== ENV7 Serine/threonine-protein kinase ENV7, Saccharomyces cerevisiae [Q12003] ==

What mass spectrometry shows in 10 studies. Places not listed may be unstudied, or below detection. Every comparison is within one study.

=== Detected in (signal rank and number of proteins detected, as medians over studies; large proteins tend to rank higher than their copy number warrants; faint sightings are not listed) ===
- cultured cells; #2100 of 3900 (4 studies, 1600 to 2500)

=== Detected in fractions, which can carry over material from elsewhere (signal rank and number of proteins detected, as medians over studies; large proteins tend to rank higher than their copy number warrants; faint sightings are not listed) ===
- cultured cells, vacuoles; #470 of 2000 (1 study)
- cultured cells, vacuolar membrane; #560 of 2600 (1 study)

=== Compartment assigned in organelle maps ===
- vacuole; yeast cells

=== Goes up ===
- Saccharomyces cerevisiae chemostat cultures at dilution rate 0.2 per hour | nitrogen limitation (C/N 30) vs carbon limitation | 1.8-fold (n=2)
- Saccharomyces cerevisiae chemostat cultures at dilution rate 0.2 per hour | nitrogen limitation (C/N 50) vs carbon limitation | 2.2-fold (n=2)
- Saccharomyces cerevisiae chemostat cultures at dilution rate 0.2 per hour | nitrogen limitation (C/N 115) vs carbon limitation | 2.1-fold (n=2)
- Saccharomyces cerevisiae BY4741 cells | 2 h glycerol at 37°C vs glucose, wild type | 1.9-fold (n=4)

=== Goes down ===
- Saccharomyces cerevisiae W303-derived yeast cells | atg13 deletion vs wild type, both under nitrogen starvation | 1.5-fold (n=3)